# Chlorocebus sabaeus DPYSL2 Dihydropyrimidinase like 2

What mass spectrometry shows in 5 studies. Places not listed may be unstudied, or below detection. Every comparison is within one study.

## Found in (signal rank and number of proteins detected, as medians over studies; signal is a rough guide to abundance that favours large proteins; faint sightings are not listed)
COS-7 cells: no. 1100 of 7900 (1 study)
Vero E6 cells (Chlorocebus sabaeus with Severe acute respiratory syndrome coronavirus 2): no. 1000 of 4300 (4 studies, 600 to 2000)
Vero E6 cells: no. 1400 of 5100 (2 studies, 1400 to 1500)